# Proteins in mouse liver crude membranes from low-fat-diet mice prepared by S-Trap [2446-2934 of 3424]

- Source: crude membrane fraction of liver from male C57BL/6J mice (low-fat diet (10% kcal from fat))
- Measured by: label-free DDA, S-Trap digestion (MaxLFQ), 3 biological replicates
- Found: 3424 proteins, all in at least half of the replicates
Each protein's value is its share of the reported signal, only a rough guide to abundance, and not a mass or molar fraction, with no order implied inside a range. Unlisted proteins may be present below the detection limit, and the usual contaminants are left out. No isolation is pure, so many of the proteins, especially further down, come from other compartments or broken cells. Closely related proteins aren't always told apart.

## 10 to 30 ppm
{"gene": "Abca8b", "accession": "Q8K440"}
{"gene": "Abcb6", "accession": "Q9DC29"}
{"gene": "Abcf2", "accession": "Q99LE6"}
{"gene": "Abhd16a", "accession": "Q9Z1Q2"}
{"gene": "Abhd4", "accession": "Q8VD66"}
{"gene": "Abi1", "accession": "Q8CBW3"}
{"gene": "Acox3", "accession": "Q9EPL9"}
{"gene": "Acp2", "accession": "P24638"}
{"gene": "Actbl2", "accession": "Q8BFZ3"}
{"gene": "Actn3", "accession": "O88990"}
{"gene": "Acyp1", "accession": "P56376"}
{"gene": "Adck1", "accession": "Q9D0L4"}
{"gene": "Adss1", "accession": "P28650"}
{"gene": "Afdn", "accession": "Q9QZQ1"}
{"gene": "Afmid", "accession": "Q8K4H1"}
{"gene": "Ago2", "accession": "Q8CJG0"}
{"gene": "Aifm2", "accession": "Q8BUE4"}
{"gene": "Akr1b8", "accession": "P45377"}
{"gene": "Aldoc", "accession": "P05063"}
{"gene": "Amdhd2", "accession": "Q8JZV7"}
{"gene": "Ank1", "accession": "Q02357"}
{"gene": "Ap3m1", "accession": "Q9JKC8"}
{"gene": "Api5", "accession": "O35841"}
{"gene": "Arfgap1", "accession": "Q9EPJ9"}
{"gene": "Arfip1", "accession": "G5E8V9"}
{"gene": "Arhgap1", "accession": "Q5FWK3"}
{"gene": "Arhgef12", "accession": "Q8R4H2"}
{"gene": "Arih1", "accession": "Q9Z1K5"}
{"gene": "Ascc3", "accession": "E9PZJ8"}
{"gene": "Aspscr1", "accession": "Q8VBT9"}
{"gene": "Atg7", "accession": "Q9D906"}
{"gene": "Atp6v1d", "accession": "P57746"}
{"gene": "Atxn10", "accession": "P28658"}
{"gene": "Babam1", "accession": "Q3UI43"}
{"gene": "Bag6", "accession": "Q9Z1R2"}
{"gene": "Baiap2l1", "accession": "Q9DBJ3"}
{"gene": "Bax", "accession": "Q07813"}
{"gene": "Bcap29", "accession": "Q61334"}
{"gene": "Bcs1l", "accession": "Q9CZP5"}
{"gene": "Bdh2", "accession": "Q8JZV9"}
{"gene": "Bid", "accession": "P70444"}
{"gene": "Bin1", "accession": "O08539"}
{"gene": "Bnip3l", "accession": "Q9Z2F7"}
{"gene": "Bst2", "accession": "Q8R2Q8"}
{"gene": "C2cd2", "accession": "E9Q3C1"}
{"gene": "Casp6", "accession": "O08738"}
{"gene": "Casp8", "accession": "O89110"}
{"gene": "Cast", "accession": "P51125"}
{"gene": "Cavin2", "accession": "Q63918"}
{"gene": "Cbr3", "accession": "Q8K354"}
{"gene": "Ccar1", "accession": "Q8CH18"}
{"gene": "Ccdc124", "accession": "Q9D8X2"}
{"gene": "Ccdc25", "accession": "Q78PG9"}
{"gene": "Cda", "accession": "P56389"}
{"gene": "Cdc42bpb", "accession": "Q7TT50"}
{"gene": "Cdc5l", "accession": "Q6A068"}
{"gene": "Cela2a", "accession": "P05208"}
{"gene": "Cfb", "accession": "P04186"}
{"gene": "Chmp2a", "accession": "Q9DB34"}
{"gene": "Chmp3", "accession": "Q9CQ10"}
{"gene": "Chpt1", "accession": "Q8C025"}
{"gene": "Ckap4", "accession": "Q8BMK4"}
{"gene": "Clcc1", "accession": "Q99LI2"}
{"gene": "Clec4g", "accession": "Q8BNX1"}
{"gene": "Cmah", "accession": "Q61419"}
{"gene": "Cmpk2", "accession": "Q3U5Q7"}
{"gene": "Cmtm4", "accession": "Q8CJ61"}
{"gene": "Cnot1", "accession": "Q6ZQ08"}
{"gene": "Col14a1", "accession": "Q80X19"}
{"gene": "Col4a1", "accession": "P02463"}
{"gene": "Colgalt1", "accession": "Q8K297"}
{"gene": "Commd2", "accession": "Q8BXC6"}
{"gene": "Commd4", "accession": "Q9CQ02"}
{"gene": "Comtd1", "accession": "Q8BIG7"}
{"gene": "Coq5", "accession": "Q9CXI0"}
{"gene": "Coro7", "accession": "Q9D2V7"}
{"gene": "Cox7a2l", "accession": "Q61387"}
{"gene": "Cpn2", "accession": "Q9DBB9"}
{"gene": "Crk", "accession": "Q64010"}
{"gene": "Crkl", "accession": "P47941"}
{"gene": "Csk", "accession": "P41241"}
{"gene": "Ctbp1", "accession": "O88712"}
{"gene": "Cul3", "accession": "Q9JLV5"}
{"gene": "Cul4a", "accession": "Q3TCH7"}
{"gene": "Cul5", "accession": "Q9D5V5"}
{"gene": "Cutc", "accession": "Q9D8X1"}
{"gene": "Cyp2u1", "accession": "Q9CX98"}
{"gene": "Cyp7a1", "accession": "Q64505"}
{"gene": "Ddx19a", "accession": "Q61655"}
{"gene": "Ddx21", "accession": "Q9JIK5"}
{"gene": "Ddx39a", "accession": "Q8VDW0"}
{"gene": "Ddx3y", "accession": "Q62095"}
{"gene": "Dguok", "accession": "Q9QX60"}
{"gene": "Diaph1", "accession": "O08808"}
{"gene": "Dmd", "accession": "P11531"}
{"gene": "Dnajb12", "accession": "Q9QYI4"}
{"gene": "Dnajc22", "accession": "Q8CHS2"}
{"gene": "Dnph1", "accession": "Q80VJ3"}
{"gene": "Dpep1", "accession": "P31428"}
{"gene": "Dpp9", "accession": "Q8BVG4"}
{"gene": "Drg2", "accession": "Q9QXB9"}
{"gene": "Dsg2", "accession": "O55111"}
{"gene": "Dusp23", "accession": "Q6NT99"}
{"gene": "Ecsit", "accession": "Q9QZH6"}
{"gene": "Efhd2", "accession": "Q9D8Y0"}
{"gene": "Efl1", "accession": "Q8C0D5"}
{"gene": "Efr3a", "accession": "Q8BG67"}
{"gene": "Eif2b1", "accession": "Q99LC8"}
{"gene": "Enpp3", "accession": "Q6DYE8"}
{"gene": "Epb41l5", "accession": "Q8BGS1"}
{"gene": "Eps15l1", "accession": "Q60902"}
{"gene": "Erc1", "accession": "Q99MI1"}
{"gene": "Ergic3", "accession": "Q9CQE7"}
{"gene": "Ero1a", "accession": "Q8R180"}
{"gene": "Ero1b", "accession": "Q8R2E9"}
{"gene": "Esyt1", "accession": "Q3U7R1"}
{"gene": "Etfrf1", "accession": "Q91V16"}
{"gene": "Etnk2", "accession": "A7MCT6"}
{"gene": "F11r", "accession": "O88792"}
{"gene": "F9", "accession": "P16294"}
{"gene": "Fads6", "accession": "Q80UG1"}
{"gene": "Fam114a1", "accession": "Q9D281"}
{"gene": "Fam114a2", "accession": "Q8VE88"}
{"gene": "Fam3c", "accession": "Q91VU0"}
{"gene": "Fam83h", "accession": "Q148V8"}
{"gene": "Fam98a", "accession": "Q3TJZ6"}
{"gene": "Fam98b", "accession": "Q80VD1"}
{"gene": "Farp2", "accession": "Q91VS8"}
{"gene": "Fbxo22", "accession": "Q78JE5"}
{"gene": "Fetub", "accession": "Q9QXC1"}
{"gene": "Flad1", "accession": "Q8R123"}
{"gene": "Fmo4", "accession": "Q8VHG0"}
{"gene": "Fndc3a", "accession": "Q8BX90"}
{"gene": "Fscn1", "accession": "Q61553"}
{"gene": "Fxn", "accession": "O35943"}
{"gene": "Fxr1", "accession": "Q61584"}
{"gene": "Gar1", "accession": "Q9CY66"}
{"gene": "Gba1", "accession": "P17439"}
{"gene": "Gfm2", "accession": "Q8R2Q4"}
{"gene": "Gltpd2", "accession": "Q8K0R6"}
{"gene": "Gmppa", "accession": "Q922H4"}
{"gene": "Gmpr2", "accession": "Q99L27"}
{"gene": "Gna13", "accession": "P27601"}
{"gene": "Gnaq", "accession": "P21279"}
{"gene": "Gng5", "accession": "Q80SZ7"}
{"gene": "Gns", "accession": "Q8BFR4"}
{"gene": "Golim4", "accession": "Q8BXA1"}
{"gene": "Gosr2", "accession": "O35166"}
{"gene": "Gpat3", "accession": "Q8C0N2"}
{"gene": "Gpat4", "accession": "Q8K2C8"}
{"gene": "Gpld1", "accession": "O70362"}
{"gene": "Gpr182", "accession": "P43142"}
{"gene": "Grb2", "accession": "Q60631"}
{"gene": "Grsf1", "accession": "Q8C5Q4"}
{"gene": "Gstm5", "accession": "P48774"}
{"gene": "Hax1", "accession": "O35387"}
{"gene": "Hcfc1", "accession": "Q61191"}
{"gene": "Hdac1", "accession": "O09106"}
{"gene": "Helz2", "accession": "E9QAM5"}
{"gene": "Herc4", "accession": "Q6PAV2"}
{"gene": "Hexa", "accession": "P29416"}
{"gene": "Hexim1", "accession": "Q8R409"}
{"gene": "Hgs", "accession": "Q99LI8"}
{"gene": "Higd2a", "accession": "Q9CQJ1"}
{"gene": "Hint3", "accession": "Q9CPS6"}
{"gene": "Hip1r", "accession": "Q9JKY5"}
{"gene": "Hmox1", "accession": "P14901"}
{"gene": "Hnrnph1", "accession": "O35737"}
{"gene": "Hnrnpll", "accession": "Q921F4"}
{"gene": "Hnrnpul1", "accession": "Q8VDM6"}
{"gene": "Hspa13", "accession": "Q8BM72"}
{"gene": "Hspa4l", "accession": "P48722"}
{"gene": "Hypk", "accession": "Q9CR41"}
{"gene": "Igbp1", "accession": "Q61249"}
{"gene": "Ighg1", "accession": "P01869"}
{"gene": "Ilf3", "accession": "Q9Z1X4"}
{"gene": "Inhca", "accession": "Q9DBD0"}
{"gene": "Inpp1", "accession": "P49442"}
{"gene": "Insr", "accession": "P15208"}
{"gene": "Ipo5", "accession": "Q8BKC5"}
{"gene": "Iqgap1", "accession": "Q9JKF1"}
{"gene": "Irf3", "accession": "P70671"}
{"gene": "Isoc2b", "accession": "Q9DCC7"}
{"gene": "Itgav", "accession": "P43406"}
{"gene": "Itgb2", "accession": "P11835"}
{"gene": "Itm2b", "accession": "O89051"}
{"gene": "Ivns1abp", "accession": "Q920Q8"}
{"gene": "Kif13a", "accession": "Q9EQW7"}
{"gene": "Kif5b", "accession": "Q61768"}
{"gene": "Kpna3", "accession": "O35344"}
{"gene": "Lamtor5", "accession": "Q9D1L9"}
{"gene": "Lancl1", "accession": "O89112"}
{"gene": "Lancl2", "accession": "Q9JJK2"}
{"gene": "Lbr", "accession": "Q3U9G9"}
{"gene": "Letmd1", "accession": "Q924L1"}
{"gene": "Lrrfip1", "accession": "Q3UZ39"}
{"gene": "Lsm2", "accession": "O35900"}
{"gene": "Lsm6", "accession": "P62313"}
{"gene": "Lsm7", "accession": "Q9CQQ8"}
{"gene": "Luc7l2", "accession": "Q7TNC4"}
{"gene": "Lyz2", "accession": "P08905"}
{"gene": "Map2k3", "accession": "O09110"}
{"gene": "Map2k4", "accession": "P47809"}
{"gene": "Mapk3", "accession": "Q63844"}
{"gene": "Mboat7", "accession": "Q8CHK3"}
{"gene": "Mcat", "accession": "Q8R3F5"}
{"gene": "Mcu", "accession": "Q3UMR5"}
{"gene": "Mdp1", "accession": "Q9D967"}
{"gene": "Mesd", "accession": "Q9ERE7"}
{"gene": "Mfn1", "accession": "Q811U4"}
{"gene": "Mindy1", "accession": "Q76LS9"}
{"gene": "Mipep", "accession": "A6H611"}
{"gene": "Mmaa", "accession": "Q8C7H1"}
{"gene": "Mme", "accession": "Q61391"}
{"gene": "Mmgt1", "accession": "Q8K273"}
{"gene": "Mob1b", "accession": "Q8BPB0"}
{"gene": "Mocos", "accession": "Q14CH1"}
{"gene": "Mospd2", "accession": "Q9CWP6"}
{"gene": "Mpp1", "accession": "P70290"}
{"gene": "Mrpl30", "accession": "Q9D7N6"}
{"gene": "Mrpl32", "accession": "Q9DCI9"}
{"gene": "Mrpl51", "accession": "Q9CPY1"}
{"gene": "Mrps14", "accession": "Q9CR88"}
{"gene": "Mrps18a", "accession": "Q99N85"}
{"gene": "Mrps24", "accession": "Q9CQV5"}
{"gene": "Mrps25", "accession": "Q9D125"}
{"gene": "Msr1", "accession": "P30204"}
{"gene": "Mta2", "accession": "Q9R190"}
{"gene": "Mtch1", "accession": "Q791T5"}
{"gene": "Mtm1", "accession": "Q9Z2C5"}
{"gene": "Mtss1", "accession": "Q8R1S4"}
{"gene": "Myadm", "accession": "O35682"}
{"gene": "Myl2", "accession": "P51667"}
{"gene": "Myo1d", "accession": "Q5SYD0"}
{"gene": "Myo1e", "accession": "E9Q634"}
{"gene": "Naa10", "accession": "Q9QY36"}
{"gene": "Nae1", "accession": "Q8VBW6"}
{"gene": "Nagk", "accession": "Q9QZ08"}
{"gene": "Nanp", "accession": "Q9CPT3"}
{"gene": "Nckap1", "accession": "P28660"}
{"gene": "Ndufaf3", "accession": "Q9JKL4"}
{"gene": "Nectin2", "accession": "P32507"}
{"gene": "Nek7", "accession": "Q9ES74"}
{"gene": "Nfib", "accession": "P97863"}
{"gene": "Nherf2", "accession": "Q9JHL1"}
{"gene": "Nhlrc3", "accession": "Q8CCH2"}
{"gene": "Nln", "accession": "Q91YP2"}
{"gene": "Nmral1", "accession": "Q8K2T1"}
{"gene": "Nmt2", "accession": "O70311"}
{"gene": "Nnmt", "accession": "O55239"}
{"gene": "Nrdc", "accession": "Q8BHG1"}
{"gene": "Nsun2", "accession": "Q1HFZ0"}
{"gene": "Nudt16", "accession": "Q6P3D0"}
{"gene": "Ogn", "accession": "Q62000"}
{"gene": "Ormdl2", "accession": "Q9CQZ0"}
{"gene": "Osbpl8", "accession": "B9EJ86"}
{"gene": "Osbpl9", "accession": "A2A8Z1"}
{"gene": "Oxnad1", "accession": "Q8VE38"}
{"gene": "P01654", "accession": "P01654"}
{"gene": "Pabpn1", "accession": "Q8CCS6"}
{"gene": "Pafah1b1", "accession": "P63005"}
{"gene": "Paip1", "accession": "Q8VE62"}
{"gene": "Pak2", "accession": "Q8CIN4"}
{"gene": "Pam16", "accession": "Q9CQV1"}
{"gene": "Parl", "accession": "Q5XJY4"}
{"gene": "Pcmtd1", "accession": "P59913"}
{"gene": "Pcnp", "accession": "Q6P8I4"}
{"gene": "Pdcd10", "accession": "Q8VE70"}
{"gene": "Pds5b", "accession": "Q4VA53"}
{"gene": "Pdxdc1", "accession": "Q99K01"}
{"gene": "Pef1", "accession": "Q8BFY6"}
{"gene": "Pex13", "accession": "Q9D0K1"}
{"gene": "Pf4", "accession": "Q9Z126"}
{"gene": "Pfdn5", "accession": "Q9WU28"}
{"gene": "Pfdn6", "accession": "Q03958"}
{"gene": "Pgap1", "accession": "Q3UUQ7"}
{"gene": "Pgpep1", "accession": "Q9ESW8"}
{"gene": "Phkb", "accession": "Q7TSH2"}
{"gene": "Phkg2", "accession": "Q9DB30"}
{"gene": "Phpt1", "accession": "Q9DAK9"}
{"gene": "Pigs", "accession": "Q6PD26"}
{"gene": "Pik3ap1", "accession": "Q9EQ32"}
{"gene": "Pin1", "accession": "Q9QUR7"}
{"gene": "Pisd", "accession": "Q8BSF4"}
{"gene": "Plbd2", "accession": "Q3TCN2"}
{"gene": "Pld3", "accession": "O35405"}
{"gene": "Plpp1", "accession": "Q61469"}
{"gene": "Pml", "accession": "Q60953"}
{"gene": "Pmvk", "accession": "Q9D1G2"}
{"gene": "Ppat", "accession": "Q8CIH9"}
{"gene": "Ppil1", "accession": "Q9D0W5"}
{"gene": "Ppp2r2a", "accession": "Q6P1F6"}
{"gene": "Ppp2r5a", "accession": "Q6PD03"}
{"gene": "Prkacb", "accession": "P68181"}
{"gene": "Prkar1a", "accession": "Q9DBC7"}
{"gene": "Prkra", "accession": "Q9WTX2"}
{"gene": "Prorsd1", "accession": "Q9D820"}
{"gene": "Prune1", "accession": "Q8BIW1"}
{"gene": "Psmd10", "accession": "Q9Z2X2"}
{"gene": "Psme4", "accession": "Q5SSW2"}
{"gene": "Psmf1", "accession": "Q8BHL8"}
{"gene": "Pspc1", "accession": "Q8R326"}
{"gene": "Ptgs1", "accession": "P22437"}
{"gene": "Ptp4a2", "accession": "O70274"}
{"gene": "Ptpn11", "accession": "P35235"}
{"gene": "Ptpn6", "accession": "P29351"}
{"gene": "Puf60", "accession": "Q3UEB3"}
{"gene": "Q8VE95", "accession": "Q8VE95"}
{"gene": "Rab35", "accession": "Q6PHN9"}
{"gene": "Rab3gap1", "accession": "Q80UJ7"}
{"gene": "Rab4a", "accession": "P56371"}
{"gene": "Rad23a", "accession": "P54726"}
{"gene": "Rai14", "accession": "Q9EP71"}
{"gene": "Ranbp10", "accession": "Q6VN19"}
{"gene": "Ranbp2", "accession": "Q9ERU9"}
{"gene": "Rbbp7", "accession": "Q60973"}
{"gene": "Rbks", "accession": "Q8R1Q9"}
{"gene": "Rbm25", "accession": "B2RY56"}
{"gene": "Rbm39", "accession": "Q8VH51"}
{"gene": "Rbm47", "accession": "Q91WT8"}
{"gene": "Rbmx", "accession": "Q9WV02"}
{"gene": "Rbx1", "accession": "P62878"}
{"gene": "Rcc1", "accession": "Q8VE37"}
{"gene": "Rcc2", "accession": "Q8BK67"}
{"gene": "Rdh10", "accession": "Q8VCH7"}
{"gene": "Rdh14", "accession": "Q9ERI6"}
{"gene": "Retreg3", "accession": "Q9CQV4"}
{"gene": "Rnf114", "accession": "Q9ET26"}
{"gene": "Rnf149", "accession": "Q3U2C5"}
{"gene": "Rpe", "accession": "Q8VEE0"}
{"gene": "Rpl37", "accession": "Q9D823"}
{"gene": "Rras2", "accession": "P62071"}
{"gene": "Rsl1d1", "accession": "Q8BVY0"}
{"gene": "Rusf1", "accession": "Q91W34"}
{"gene": "S100a1", "accession": "P56565"}
{"gene": "S100a11", "accession": "P50543"}
{"gene": "Sae1", "accession": "Q9R1T2"}
{"gene": "Sap18", "accession": "O55128"}
{"gene": "Sars2", "accession": "Q9JJL8"}
{"gene": "Sc5d", "accession": "O88822"}
{"gene": "Sdr39u1", "accession": "Q5M8N4"}
{"gene": "Sdr42e1", "accession": "Q9D665"}
{"gene": "Sec16a", "accession": "E9QAT4"}
{"gene": "Sec16b", "accession": "Q91XT4"}
{"gene": "Sec23b", "accession": "Q9D662"}
{"gene": "Selenof", "accession": "Q9ERR7"}
{"gene": "Selenop", "accession": "P70274"}
{"gene": "Septin10", "accession": "Q8C650"}
{"gene": "Septin8", "accession": "Q8CHH9"}
{"gene": "Serpina1e", "accession": "Q00898"}
{"gene": "Serpina3n", "accession": "Q91WP6"}
{"gene": "Serpinb1a", "accession": "Q9D154"}
{"gene": "Serpinf2", "accession": "Q61247"}
{"gene": "Setd3", "accession": "Q91WC0"}
{"gene": "Sf3a3", "accession": "Q9D554"}
{"gene": "Sf3b4", "accession": "Q8QZY9"}
{"gene": "Sh3glb1", "accession": "Q9JK48"}
{"gene": "Shtn1", "accession": "Q8K2Q9"}
{"gene": "Sirt2", "accession": "Q8VDQ8"}
{"gene": "Sirt3", "accession": "Q8R104"}
{"gene": "Skic8", "accession": "Q9ERF3"}
{"gene": "Slc1a2", "accession": "P43006"}
{"gene": "Slc25a32", "accession": "Q8BMG8"}
{"gene": "Slc27a4", "accession": "Q91VE0"}
{"gene": "Slc38a4", "accession": "Q8R1S9"}
{"gene": "Slc7a2", "accession": "P18581"}
{"gene": "Slmap", "accession": "Q3URD3"}
{"gene": "Smap1", "accession": "Q91VZ6"}
{"gene": "Smpdl3a", "accession": "P70158"}
{"gene": "Snw1", "accession": "Q9CSN1"}
{"gene": "Snx1", "accession": "Q9WV80"}
{"gene": "Snx4", "accession": "Q91YJ2"}
{"gene": "Snx9", "accession": "Q91VH2"}
{"gene": "Sorbs1", "accession": "Q62417"}
{"gene": "Sorbs3", "accession": "Q9R1Z8"}
{"gene": "Spart", "accession": "Q8R1X6"}
{"gene": "Spg7", "accession": "Q3ULF4"}
{"gene": "Sphk2", "accession": "Q9JIA7"}
{"gene": "Spta1", "accession": "P08032"}
{"gene": "Sra1", "accession": "Q80VJ2"}
{"gene": "Srd5a1", "accession": "Q68FF9"}
{"gene": "Srp19", "accession": "Q9D7A6"}
{"gene": "Srp9", "accession": "P49962"}
{"gene": "Srr", "accession": "Q9QZX7"}
{"gene": "Srsf10", "accession": "Q9R0U0"}
{"gene": "Srsf5", "accession": "O35326"}
{"gene": "Srxn1", "accession": "Q9D975"}
{"gene": "Ssrp1", "accession": "Q08943"}
{"gene": "Stag2", "accession": "O35638"}
{"gene": "Stat5b", "accession": "P42232"}
{"gene": "Steap3", "accession": "Q8CI59"}
{"gene": "Stim1", "accession": "P70302"}
{"gene": "Stk24", "accession": "Q99KH8"}
{"gene": "Stx7", "accession": "O70439"}
{"gene": "Stx8", "accession": "O88983"}
{"gene": "Stxbp3", "accession": "Q60770"}
{"gene": "Supv3l1", "accession": "Q80YD1"}
{"gene": "Taok3", "accession": "Q8BYC6"}
{"gene": "Tap1", "accession": "P21958"}
{"gene": "Tapt1", "accession": "Q4VBD2"}
{"gene": "Tat", "accession": "Q8QZR1"}
{"gene": "Tbc1d15", "accession": "Q9CXF4"}
{"gene": "Tcerg1", "accession": "Q8CGF7"}
{"gene": "Tex264", "accession": "E9Q137"}
{"gene": "Them4", "accession": "Q3UUI3"}
{"gene": "Tial1", "accession": "P70318"}
{"gene": "Tigar", "accession": "Q8BZA9"}
{"gene": "Timm10", "accession": "P62073"}
{"gene": "Timm21", "accession": "Q8CCM6"}
{"gene": "Timm22", "accession": "Q9CQ85"}
{"gene": "Timm29", "accession": "Q8BGX2"}
{"gene": "Timm8b", "accession": "P62077"}
{"gene": "Timmdc1", "accession": "Q8BUY5"}
{"gene": "Tinagl1", "accession": "Q99JR5"}
{"gene": "Tjp2", "accession": "Q9Z0U1"}
{"gene": "Tmem126b", "accession": "Q9D1R1"}
{"gene": "Tmem160", "accession": "Q9D938"}
{"gene": "Tmem167a", "accession": "Q9CR64"}
{"gene": "Tmem38b", "accession": "Q9DAV9"}
{"gene": "Tor1b", "accession": "Q9ER41"}
{"gene": "Tpr", "accession": "F6ZDS4"}
{"gene": "Trappc11", "accession": "B2RXC1"}
{"gene": "Trappc3", "accession": "O55013"}
{"gene": "Trim25", "accession": "Q61510"}
{"gene": "Tsg101", "accession": "Q61187"}
{"gene": "Tsnax", "accession": "Q9QZE7"}
{"gene": "Ttll12", "accession": "Q3UDE2"}
{"gene": "Tuba3a", "accession": "P05214"}
{"gene": "Txndc15", "accession": "Q6P6J9"}
{"gene": "Tysnd1", "accession": "Q9DBA6"}
{"gene": "Uap1", "accession": "Q91YN5"}
{"gene": "Uap1l1", "accession": "Q3TW96"}
{"gene": "Uba2", "accession": "Q9Z1F9"}
{"gene": "Uba3", "accession": "Q8C878"}
{"gene": "Uba5", "accession": "Q8VE47"}
{"gene": "Ube2z", "accession": "Q3UE37"}
{"gene": "Ube4a", "accession": "E9Q735"}
{"gene": "Ubfd1", "accession": "Q78JW9"}
{"gene": "Ubl4a", "accession": "P21126"}
{"gene": "Uchl5", "accession": "Q9WUP7"}
{"gene": "Uqcc3", "accession": "Q8K2T4"}
{"gene": "Uqcc5", "accession": "Q8C1Q6"}
{"gene": "Vamp3", "accession": "P63024"}
{"gene": "Vamp7", "accession": "P70280"}
{"gene": "Vbp1", "accession": "P61759"}
{"gene": "Vps13c", "accession": "Q8BX70"}
{"gene": "Vps25", "accession": "Q9CQ80"}
{"gene": "Vps26b", "accession": "Q8C0E2"}
{"gene": "Vps45", "accession": "P97390"}
{"gene": "Wrnip1", "accession": "Q91XU0"}
{"gene": "Xpo7", "accession": "Q9EPK7"}
{"gene": "Yipf6", "accession": "Q8BR70"}
{"gene": "Yme1l1", "accession": "O88967"}
{"gene": "Zc3h15", "accession": "Q3TIV5"}
{"gene": "Zfand6", "accession": "Q9DCH6"}
{"gene": "Zfr", "accession": "O88532"}
{"gene": "Znf207", "accession": "Q9JMD0"}

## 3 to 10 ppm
{"gene_name": "Adam10", "accession": "O35598"}
{"gene_name": "Adprs", "accession": "Q8CG72"}
{"gene_name": "Araf", "accession": "P04627"}
{"gene_name": "Bola2", "accession": "Q8BGS2"}
{"gene_name": "Chil3", "accession": "O35744"}
{"gene_name": "Cideb", "accession": "O70303"}
{"gene_name": "Csrp3", "accession": "P50462"}
{"gene_name": "Dnajc25", "accession": "A2ALW5"}
{"gene_name": "Exosc7", "accession": "Q9D0M0"}
{"gene_name": "Gga1", "accession": "Q8R0H9"}
{"gene_name": "Gopc", "accession": "Q8BH60"}
{"gene_name": "Kctd12", "accession": "Q6WVG3"}
{"gene_name": "Klc4", "accession": "Q9DBS5"}
{"gene_name": "Kpna4", "accession": "O35343"}
{"gene_name": "Mbnl1", "accession": "Q9JKP5"}
{"gene_name": "Mrpl34", "accession": "Q99N91"}
{"gene_name": "Nup210", "accession": "Q9QY81"}
{"gene_name": "Ogfr", "accession": "Q99PG2"}
{"gene_name": "Parp1", "accession": "P11103"}
{"gene_name": "Pea15", "accession": "Q62048"}
{"gene_name": "Pip4p1", "accession": "Q3TWL2"}
{"gene_name": "Prpf6", "accession": "Q91YR7"}
{"gene_name": "Rnps1", "accession": "Q99M28"}
{"gene_name": "Rprd1b", "accession": "Q9CSU0"}
{"gene_name": "Serpind1", "accession": "P49182"}
{"gene_name": "Sf3b6", "accession": "P59708"}
{"gene_name": "Syap1", "accession": "Q9D5V6"}
{"gene_name": "Tex2", "accession": "Q6ZPJ0"}
{"gene_name": "Washc2", "accession": "Q6PGL7"}
{"gene_name": "Ybx3", "accession": "Q9JKB3"}
{"gene_name": "Yes1", "accession": "Q04736"}
{"gene_name": "Zc3hav1", "accession": "Q3UPF5"}